**Ribosomal large subunit pseudouridine synthase E (rluE), Escherichia coli**

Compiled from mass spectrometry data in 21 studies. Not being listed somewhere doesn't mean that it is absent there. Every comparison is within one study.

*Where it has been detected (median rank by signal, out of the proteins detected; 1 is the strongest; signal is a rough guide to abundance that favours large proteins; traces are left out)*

cultured cells (Escherichia coli with Escherichia virus T7) — #1400 of 2700 (1 study)
cultured cells — #1300 of 2200 (15 studies, middle half 960 to 1500)
cultured cells (Escherichia coli with Escherichia phage hildybeyeler) — #1600 of 2400 (1 study)
biofilm — #1700 of 2500 (1 study)

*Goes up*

exponential phase vs lag phase, in Escherichia coli K-12 DH5α cells grown in M9LB medium: 1.5x (n=3)
early stationary phase vs exponential phase, in OOPS interphase (protein-RNA adducts) from UV-cross-linked Escherichia coli K-12 DH5α cells grown in M9LB medium: 1.4x (n=3)
5x rnpA49 amplification vs rnpA49 parent, both at 40 C, in Escherichia coli K-12 MG1655 cultures: 1.4x (n=2)

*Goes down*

Resc4 expression vs natural metC expression, in soluble fraction of E. coli delta metC cells grown in minimal medium to stationary phase: 2.5x (n=3)
tsp deletion vs wild type, in Escherichia coli K-12 MG1655 cells in late stationary phase LB culture: 1.5x (n=3)

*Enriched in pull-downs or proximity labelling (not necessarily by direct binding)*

Resc4 pull-down vs column without bait, in soluble lysate of Escherichia coli on Ni-NTA columns: quantified only in Resc4 bait (n=2)